**GNLY – granulysin, Sus scrofa**

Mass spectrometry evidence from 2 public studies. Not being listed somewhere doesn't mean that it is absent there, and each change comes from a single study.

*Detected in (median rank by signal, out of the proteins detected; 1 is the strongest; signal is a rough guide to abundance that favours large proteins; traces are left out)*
- peripheral blood mononuclear cells — #1100 of 2800 (1 study)
- right atrium — #2600 of 5200 (1 study)
- left atrium — #3400 of 5200 (1 study)